Title: Mus musculus Podxl2, Podocalyxin-like protein 2 [Q8CAE9]

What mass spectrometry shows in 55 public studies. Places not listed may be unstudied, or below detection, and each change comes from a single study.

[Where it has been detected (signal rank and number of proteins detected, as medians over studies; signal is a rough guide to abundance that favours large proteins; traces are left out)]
• cerebrospinal fluid | rank 870 of 2100 (2 studies, 850 to 890)
• cerebellum | rank 2300 of 6900 (3 studies, 2100 to 3800)
• blood plasma | rank 1600 of 2400 (1 study)
• dentate gyrus | rank 2200 of 4700 (1 study)
• cortical neurons | rank 2600 of 6500 (4 studies, 2200 to 4300)
• embryonic cerebral cortex | rank 2700 of 6200 (2 studies, 1800 to 3600)
• hypothalamus | rank 3100 of 6700 (4 studies, 2600 to 4000)
• hippocampal neurons | rank 3400 of 8000 (1 study)
• cerebral cortex | rank 3500 of 6800 (4 studies, 2000 to 5600)
• hippocampus | rank 3400 of 6300 (6 studies, 1000 to 4700)
• retina | rank 3900 of 7300 (3 studies, 2800 to 4800)
• brain | rank 3700 of 6700 (16 studies, middle half 2400 to 4500)
• spinal cord stem cell cultures | rank 4500 of 7700 (1 study)
• testis | rank 4600 of 7200 (1 study)
• striatum | rank 5100 of 7800 (1 study)
• thalamus | rank 6100 of 8800 (1 study)

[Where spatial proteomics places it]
• plasma membrane | cortical neurons

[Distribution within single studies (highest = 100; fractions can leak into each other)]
• liver 100, kidney 16, brain 12

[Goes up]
• hippocampus of 10-week-old male mice; CMTR1 conditional knockout (Emx1-Cre) vs wild type: 1.5x (n=4)
• quiescent primary lung fibroblasts from mice, grown to confluence in culture; 32 °C vs 37 °C, both in 350 mOsm/l medium: 1.4x (n=2)
• sorted male germ cells from mouse testis; zygotene vs leptotene spermatocytes: 8.2x (n=3)

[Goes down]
• brain of C57BL/6J mice; 4 weeks vs 1 week of age: 3.3x (n=9)
• corpus callosum of mice; lysolecithin lesion at 7 dpi vs no injection: quantified only in 0 dpi control (n=4)
• cranial motor neurons induced from mouse embryonic stem cells; cyclopiazonic acid (36 h) vs untreated: 1.4x (n=2)
• quiescent primary lung fibroblasts from mice, grown to confluence in culture; 450 mOsm/l medium vs 350 mOsm/l control, both at 37 °C: 1.7x (n=2)

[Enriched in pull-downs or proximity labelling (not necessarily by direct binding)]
• primary hippocampal neurons from wild-type neonatal mice cultured to DIV12, biotinylated by antibody-guided proximity labeling; anti-IgLON5 antibody-induced IgLON5 cluster proximity labeling vs control IgG labeling: 7.4x (n=4)

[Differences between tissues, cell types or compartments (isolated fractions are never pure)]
• Mus musculus; brain capillary fraction vs whole brain lysate: 16x lower (n=4)
• Mus musculus; liver vs brain: 8.5x higher (n=2)